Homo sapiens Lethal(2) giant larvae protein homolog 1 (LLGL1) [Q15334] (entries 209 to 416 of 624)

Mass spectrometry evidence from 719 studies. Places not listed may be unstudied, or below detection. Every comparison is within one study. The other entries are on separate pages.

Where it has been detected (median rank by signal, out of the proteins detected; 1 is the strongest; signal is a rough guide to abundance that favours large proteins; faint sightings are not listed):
  HLE-B3 cells  rank 2400 of 4600 (1 study)
  MDA-MB-415 cells  rank 2200 of 4000 (1 study)
  skin-derived mast cells  rank 2200 of 4100 (1 study)
  synovial fibroblasts  rank 2700 of 6000 (1 study)
  adrenal gland  rank 2900 of 6900 (2 studies, 2400 to 3400)
  skin tumor  rank 2800 of 6500 (1 study)
  MDA-MB-231 cells  rank 2600 of 5700 (23 studies, middle half 2100 to 3000)
  ARPE-19 cells  rank 2900 of 6600 (2 studies, 2500 to 3300)
  iPSC-derived endothelial cells  rank 2900 of 6700 (1 study)
  A549-ACE2 cells  rank 2700 of 6000 (2 studies, 1800 to 3600)
  A2780 cells  rank 3000 of 7300 (3 studies, 3000 to 4000)
  neurons  rank 2700 of 5800 (1 study)
  SNU-C5 cells (Homo sapiens with Escherichia coli)  rank 3400 of 9100 (1 study)
  SU.86.86 cells  rank 3200 of 7900 (1 study)
  skeletal muscle fibers  rank 2000 of 3200 (1 study)
  Huh7 cells  rank 3100 of 7600 (7 studies, 2800 to 4100)
  Hs 578T cells  rank 2700 of 5600 (2 studies, 2300 to 3100)
  GAMG cells  rank 3000 of 7000 (2 studies, 2900 to 3100)
  mesenchymal stem cells  rank 3000 of 6900 (2 studies, 1900 to 4100)
  placenta barrier model  rank 3000 of 7000 (1 study)
  T24 cells  rank 3200 of 7700 (2 studies, 2400 to 3900)
  HCCLM3 cells  rank 2800 of 5800 (1 study)
  Huh7 cells (Homo sapiens with SARS coronavirus)  rank 2900 of 6500 (1 study)
  cytotrophoblast progenitor cells  rank 2000 of 2900 (1 study)
  urothelial cells  rank 3200 of 7500 (1 study)
  SNU-C5 cells  rank 3300 of 8000 (1 study)
  A549 cells (Homo sapiens with Severe acute respiratory syndrome coronavirus 2)  rank 2800 of 6000 (2 studies, 2700 to 3000)
  OPM-2 cells  rank 3300 of 8100 (1 study)
  LS1034 cells  rank 3200 of 7900 (1 study)
  bone marrow mesenchymal stem cells  rank 2700 of 5500 (2 studies, 2100 to 3400)
  NCI-H1975 cells  rank 3300 of 7900 (1 study)
  MDA-MB-468 cells  rank 3300 of 8200 (2 studies, 3300 to 3400)
  A375 cells  rank 2900 of 6200 (10 studies, middle half 2700 to 3000)
  iPSC-derived cardioids  rank 2500 of 4600 (1 study)
  low-grade serous ovarian carcinoma cell lines  rank 2700 of 5500 (1 study)
  HFFF-TERT fibroblasts  rank 3100 of 6900 (2 studies, 2900 to 3200)
  Panc 10.05 cells  rank 2700 of 5500 (1 study)
  kidney organoids  rank 2300 of 3800 (2 studies, 2100 to 2500)
  N/TERT keratinocytes  rank 2600 of 4700 (1 study)
  Jurkat cells  rank 3200 of 7500 (9 studies, middle half 3100 to 4800)
  blood  rank 2200 of 3400 (1 study)
  pancreatic cancer cells  rank 3100 of 7000 (2 studies, 2600 to 3700)
  Huh7 cells (Homo sapiens with MERS coronavirus)  rank 3100 of 6900 (1 study)
  iPSC-derived retinal pigment epithelium  rank 3300 of 7600 (1 study)
  Flp-In 293 cells  rank 3300 of 7700 (1 study)
  keratinocytes  rank 2400 of 4200 (5 studies, 1100 to 2600)
  T cells  rank 2500 of 4400 (1 study)
  KM12C cells  rank 3100 of 6800 (1 study)
  urothelial cells (Homo sapiens with BK polyomavirus)  rank 3300 of 7500 (1 study)
  RKO cells  rank 3000 of 6500 (6 studies, 1800 to 3400)
  HFFF-TERT fibroblasts (Homo sapiens with Vaccinia virus)  rank 3200 of 6900 (2 studies, 2900 to 3400)
  HBEC3-KT cells  rank 2600 of 4600 (1 study)
  A673 cells  rank 2900 of 5900 (2 studies, 2900 to 3000)
  SK-N-BE(2) cells (Homo sapiens with Human alphaherpesvirus 3)  rank 2800 of 5600 (1 study)
  cartilage chondrocytes  rank 2100 of 3100 (1 study)
  KGN cells  rank 2600 of 4600 (2 studies, 2100 to 3000)
  ES-2 cells  rank 2700 of 4800 (1 study)
  skin organoid epidermis  rank 3200 of 7100 (1 study)
  breast tumor  rank 2800 of 5400 (2 studies, 2700 to 3000)
  renal proximal tubular epithelial cells (Homo sapiens with BK polyomavirus)  rank 3300 of 7500 (1 study)
  osteosarcoma cells  rank 3300 of 7100 (1 study)
  luminal progenitor cells  rank 3000 of 5800 (1 study)
  HepG2 cells  rank 3400 of 7700 (13 studies, middle half 3100 to 4000)
  NBL-S cells  rank 2400 of 3900 (1 study)
  renal proximal tubular epithelial cells  rank 3400 of 7500 (1 study)
  HGEK-16 gingival keratinocytes (Homo sapiens with Aggregatibacter actinomycetemcomitans)  rank 2200 of 3300 (1 study)
  NT2-D1 cells  rank 2700 of 4800 (1 study)
  HGEK-16 gingival keratinocytes (Homo sapiens with Aggregatibacter aphrophilus)  rank 2200 of 3300 (1 study)
  H1299 cells  rank 3400 of 7300 (3 studies, 2800 to 3600)
  KM12L4a cells  rank 3000 of 5600 (1 study)
  COR-L24 cells  rank 3600 of 8500 (1 study)
  K029A cells  rank 3200 of 6600 (1 study)
  VL-17A cells  rank 3100 of 6100 (1 study)
  HGEK-16 gingival keratinocytes (Homo sapiens with Aggregatibacter aphrophilus with Aggregatibacter actinomycetemcomitans)  rank 2300 of 3300 (1 study)
  cancer-associated fibroblasts  rank 3300 of 6700 (2 studies, 2500 to 4000)
  bone marrow mesenchymal stromal cells  rank 3000 of 5800 (1 study)
  KBM-7 cells  rank 3500 of 7500 (1 study)
  enteroids  rank 3200 of 6300 (1 study)
  cancer cell lines  rank 3300 of 6900 (2 studies, 2100 to 4500)
  trophoblast stem cells  rank 2900 of 5200 (2 studies, 1700 to 4000)
  MCF-7 cells  rank 3300 of 6900 (15 studies, middle half 3100 to 3500)
  liver sinusoidal endothelial cells  rank 3300 of 6800 (1 study)
  EA.hy926 cells  rank 3600 of 7900 (2 studies, 3500 to 3700)
  SW48 cells  rank 2300 of 3400 (1 study)
  anterior lens capsule  rank 3000 of 5500 (1 study)
  H441 cells  rank 3600 of 7700 (2 studies, 3400 to 3700)
  OECM-1 cells  rank 3300 of 6700 (1 study)
  A1847 cells  rank 2700 of 4400 (1 study)
  hepatic stellate cells  rank 3200 of 6400 (1 study)
  Ewing sarcoma xenograft tumors (Homo sapiens with Mus musculus)  rank 3000 of 5600 (1 study)
  A549-hACE2 cells (Homo sapiens with Severe acute respiratory syndrome coronavirus 2)  rank 3300 of 6700 (1 study)
  dental pulp stem cells  rank 2700 of 4400 (1 study)
  A549-hACE2 cells  rank 3300 of 6700 (1 study)
  RCC4 cells  rank 3200 of 6300 (1 study)
  SW1990 cells  rank 3400 of 7000 (1 study)
  SNU-387 cells  rank 3200 of 6300 (2 studies, 2400 to 4100)
  SW480 cells  rank 3400 of 6900 (7 studies, 2000 to 4700)
  SK-HEP-1 cells  rank 2500 of 3600 (1 study)
  cultured cancer cells  rank 3800 of 8300 (1 study)
  MOLT-4 cells  rank 3100 of 5600 (2 studies, 2500 to 3600)
  JHOC-5 cells  rank 3400 of 6900 (2 studies, 3300 to 3500)
  MCF10A cells  rank 3300 of 6300 (5 studies, 1900 to 4400)
  A431 cells  rank 3700 of 8000 (2 studies, 3100 to 4300)
  LNCaP AI cells  rank 3400 of 6700 (1 study)
  LNCaP cells  rank 3300 of 6300 (3 studies, 2500 to 4300)
  OVCAR-8 cells  rank 3300 of 6300 (2 studies, 2800 to 3800)
  MelJuSo cells  rank 3400 of 6700 (1 study)
  HFF-1 cells (Homo sapiens with Human betaherpesvirus 5)  rank 3000 of 5100 (1 study)
  osteoblasts  rank 3500 of 7100 (1 study)
  22Rv1 cells  rank 3200 of 6000 (5 studies, 2100 to 4200)
  skin  rank 2800 of 4500 (4 studies, 1500 to 3600)
  DLD-1 cells  rank 4000 of 8900 (3 studies, 1700 to 4500)
  A549 cells (Homo sapiens with Influenza B virus)  rank 3100 of 5300 (1 study)
  SK-N-SH cells (Homo sapiens with Severe acute respiratory syndrome coronavirus 2)  rank 2900 of 4600 (1 study)
  Ramos cells  rank 3500 of 6800 (1 study)
  lung microvascular endothelial cells  rank 2900 of 4600 (1 study)
  U937 cells  rank 3600 of 7300 (1 study)
  giant cell tumor of bone cells  rank 3600 of 7000 (1 study)
  HCC1937 cells  rank 2700 of 4100 (1 study)
  SK-BR-3 cells  rank 3200 of 5600 (1 study)
  EBC-1 cells  rank 3600 of 7100 (1 study)
  NB1 cells  rank 3900 of 8300 (2 studies, 3000 to 4900)
  PC-3 cells  rank 3600 of 6900 (5 studies, 2200 to 4300)
  SK-OV-3 cells  rank 3000 of 4900 (2 studies, 3000 to 3100)
  A549 cells  rank 3700 of 7300 (17 studies, middle half 2900 to 4200)
  brain microvascular endothelial cells  rank 3500 of 6500 (2 studies, 3300 to 3700)
  prostate cancer organoids  rank 3700 of 7100 (1 study)
  SK-N-BE(2) cells  rank 3500 of 6600 (2 studies, 2700 to 4400)
  NALM-6 cells  rank 4000 of 8100 (1 study)
  LM2 cells  rank 3800 of 7400 (1 study)
  MFM223 and MDA-MB-231 cells  rank 3700 of 6900 (1 study)
  jejunal enteroids  rank 3600 of 6700 (1 study)
  DAOY cells  rank 3400 of 5900 (2 studies, 3300 to 3500)
  Calu-3 cells  rank 3800 of 7400 (2 studies)
  HEK293T cells (Homo sapiens with Severe acute respiratory syndrome coronavirus 2)  rank 3200 of 5200 (1 study)
  MDA-MB-231-LM2 cells  rank 3300 of 5600 (1 study)
  BT-474 cells  rank 3500 of 6100 (3 studies, 3100 to 5000)
  MIA PaCa-2 cells  rank 3400 of 5700 (6 studies, 2900 to 4200)
  CD8+ CAR-T cells  rank 3600 of 6400 (1 study)
  MCF7 and T47D cells  rank 3900 of 7400 (1 study)
  cholangiocytes  rank 3900 of 7500 (1 study)
  soleus muscle  rank 3400 of 5800 (1 study)
  retinal pigment epithelium  rank 3800 of 7100 (1 study)
  HPNE cells  rank 3200 of 4900 (1 study)
  urinary bladder  rank 3100 of 4600 (1 study)
  MM.1S cells  rank 3800 of 7000 (3 studies, 3300 to 3900)
  DKFZ-BT40 cells  rank 3400 of 5600 (1 study)
  SUM159PT cells  rank 3700 of 6400 (3 studies, 3400 to 4800)
  KM12SM cells  rank 3800 of 6700 (1 study)
  Calu-3 cells (Homo sapiens with Severe acute respiratory syndrome coronavirus 2)  rank 4000 of 7400 (3 studies, 3900 to 4800)
  SW1463 cells  rank 4300 of 8600 (1 study)
  A375R cells  rank 3500 of 5600 (1 study)
  valve interstitial cells  rank 4000 of 7600 (1 study)
  oral squamous cell carcinoma  rank 3100 of 4600 (1 study)
  NCI-H2030 cells  rank 3700 of 6200 (1 study)
  SK-MEL-147 cells  rank 4200 of 8000 (1 study)
  SK-MEL-2 cells  rank 3800 of 6600 (1 study)
  pleura  rank 3500 of 5500 (1 study)
  SCaBER cells  rank 3400 of 5400 (1 study)
  fibroblasts (Homo sapiens with Human betaherpesvirus 5)  rank 3900 of 6900 (1 study)
  BT40 cells  rank 3200 of 4600 (1 study)
  breast  rank 4000 of 7300 (1 study)
  iPSC-derived microglia  rank 3800 of 6500 (1 study)
  LPS141 cells  rank 3900 of 6600 (1 study)
  myotubes  rank 3300 of 4800 (1 study)
  H4 cells  rank 3400 of 5100 (1 study)
  thoracic aorta  rank 3900 of 6800 (1 study)
  TT cells  rank 4300 of 8100 (1 study)
  Ewing sarcoma cells  rank 4100 of 7300 (1 study)
  melanoma  rank 4100 of 7400 (2 studies, 3800 to 4400)
  LP-1 cells  rank 4300 of 8100 (1 study)
  OE33 cells  rank 3500 of 5500 (1 study)
  pancreas  rank 3800 of 6400 (2 studies, 3200 to 4400)
  A549 cells (Homo sapiens with Influenza A virus)  rank 4500 of 8800 (2 studies, 3300 to 5800)
  pancreatic neuroendocrine neoplasm  rank 4000 of 7000 (1 study)
  OVSAHO cells  rank 3400 of 5000 (1 study)
  tumor  rank 3800 of 6200 (1 study)
  PSN1 cells  rank 4600 of 8900 (1 study)
  right atrium  rank 3500 of 5200 (2 studies, 3300 to 3700)
  T47D cells  rank 3700 of 5900 (3 studies, 3500 to 4100)
  ovarian tumor  rank 4200 of 7300 (3 studies, 3700 to 5500)
  MV4-11 cells  rank 4400 of 8100 (2 studies, 3400 to 5400)
  GP2d cells  rank 3900 of 6200 (1 study)
  K562 cells  rank 4100 of 7000 (10 studies, middle half 3800 to 4600)
  craniopharyngioma  rank 3600 of 5300 (1 study)
  OVCAR-3 cells  rank 4600 of 8700 (2 studies, 4600 to 4700)
  umbilical vein endothelial cells  rank 3900 of 6200 (2 studies, 3700 to 4100)
  WM239A cells  rank 4200 of 7100 (1 study)
  memory T cells  rank 3700 of 5500 (1 study)
  SKM-1 cells  rank 3900 of 6000 (1 study)
  HT-29 cells  rank 4600 of 8300 (4 studies, 1600 to 5200)
  lymphoma cell lines  rank 4800 of 9100 (1 study)
  HUVEC  rank 4400 of 7500 (4 studies, 2800 to 5100)
  NCI-H929 cells  rank 4700 of 8500 (1 study)
  CD4+ T cells  rank 4500 of 7700 (2 studies, 4500 to 4600)
  kidney tubulointerstitium  rank 4300 of 6800 (1 study)
  colon organoids  rank 4500 of 7500 (1 study)
  liver metastasis  rank 4400 of 7000 (1 study)
  AsPC-1 cells  rank 4300 of 6700 (1 study)
  brain endothelial cells  rank 4800 of 8500 (1 study)
  OV81.2 cells  rank 4400 of 7200 (1 study)
  JJN-3 cells  rank 4800 of 8400 (1 study)
  kidney endothelial cells  rank 4800 of 8500 (1 study)
  RS4;11 cells  rank 4000 of 5800 (1 study)
  colorectal tumor  rank 4700 of 8000 (2 studies, 2800 to 6600)
  iPSC-derived macrophages  rank 5100 of 9100 (1 study)
  kidney  rank 4300 of 6400 (1 study)
  cardiac endothelial cells  rank 4900 of 8400 (1 study)